PC 20:4_20:4

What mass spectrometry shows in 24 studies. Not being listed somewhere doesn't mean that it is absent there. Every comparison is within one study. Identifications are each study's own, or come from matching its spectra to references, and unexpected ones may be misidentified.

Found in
* blood plasma (Homo sapiens): 5 studies
* blood serum (Mus musculus): 2 studies
* basal ganglia (Mus musculus): 2 studies
* cerebellum (Mus musculus): 2 studies
* cerebral cortex (Mus musculus): 2 studies
* hippocampus (Mus musculus): 2 studies
* hypothalamus (Mus musculus): 2 studies
* medulla (Mus musculus): 2 studies
* midbrain (Mus musculus): 2 studies
* olfactory bulb (Mus musculus): 2 studies
* pons (Mus musculus): 2 studies
* thalamus (Mus musculus): 2 studies
* liver (Mus musculus): 2 studies
* blood plasma (Rattus norvegicus): 2 studies
* Abram cells (Canis lupus familiaris): 1 study
* Bliley cells (Canis lupus familiaris): 1 study
* C2 cells (Canis lupus familiaris): 1 study
* CML10C2 cells (Canis lupus familiaris): 1 study
* CML6M cells (Canis lupus familiaris): 1 study
* CMT12 cells (Canis lupus familiaris): 1 study
* CMT27 cells (Canis lupus familiaris): 1 study
* CTAC cells (Canis lupus familiaris): 1 study
* D17 cells (Canis lupus familiaris): 1 study
* DH82 cells (Canis lupus familiaris): 1 study
* Den-HSA cells (Canis lupus familiaris): 1 study
* Gracie cells (Canis lupus familiaris): 1 study
* HMPOS cells (Canis lupus familiaris): 1 study
* McKinley cells (Canis lupus familiaris): 1 study
* Moresco cells (Canis lupus familiaris): 1 study
* Nike cells (Canis lupus familiaris): 1 study
* OS24 cells (Canis lupus familiaris): 1 study
* OSA8 cells (Canis lupus familiaris): 1 study
* PARKS cells (Canis lupus familiaris): 1 study
* SB cells (Canis lupus familiaris): 1 study
* STSA-1 cells (Canis lupus familiaris): 1 study
* Tyler1 cells (Canis lupus familiaris): 1 study
* Yamane cells (Canis lupus familiaris): 1 study
* whole body (Haemonchus contortus): 1 study
* HEK293 cells (Homo sapiens): 1 study
* subcutaneous adipose tissue (Homo sapiens): 1 study
* visceral adipose tissue (Homo sapiens): 1 study
* superior frontal grey matter (Homo sapiens): 1 study
* superior frontal white matter (Homo sapiens): 1 study
* superior parietal grey matter (Homo sapiens): 1 study
* superior parietal white matter (Homo sapiens): 1 study
* aortic valve (Homo sapiens): 1 study
* U2OS cells (Homo sapiens): 1 study
* Hep3B cells (Homo sapiens): 1 study
* testis (Mus musculus): 1 study
* blood plasma (Mus musculus): 1 study
* retina (Mus musculus): 1 study
* blood serum (Rattus norvegicus): 1 study
* gastrocnemius muscle (Rattus norvegicus): 1 study
* heart (Rattus norvegicus): 1 study
* kidney (Rattus norvegicus): 1 study
* lung (Rattus norvegicus): 1 study
* brown adipose tissue (Rattus norvegicus): 1 study

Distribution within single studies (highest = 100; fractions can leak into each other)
* Mus musculus: cerebellum 100, olfactory bulb 84, cerebral cortex 69, hippocampus 57, down to pons 46

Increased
* fibrotic vs mildly diseased section, in tricuspid aortic valve tissue from female patients with fibro-calcific aortic valve disease: 1.5× (n=6)
* calcific vs mildly diseased section, in tricuspid aortic valve tissue from female patients with fibro-calcific aortic valve disease: 1.8× (n=6)
* Fads2 knockout vs wild type, in testis of 8-10 week old male C57BL/6J mice: 4× (n=3)

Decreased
* high-fat diet vs low-fat control diet, before meal, in blood plasma of rats fed a high-fat diet vs blood plasma of rats fed a low-fat control diet: 1.6× (n=10)
* oleic acid (24 h) vs basal medium, in wild-type PNPLA3 cells, in human Hep3B cells expressing wild-type PNPLA3: 2× (n=12)
* oleic acid (24 h) vs basal medium, in PNPLA3(I148M) cells, in human Hep3B cells expressing PNPLA3(I148M): 2× (n=12)
* intermittent fasting vs ad libitum feeding, in wild-type mice, in liver of adult mice: 1.6× (n=4)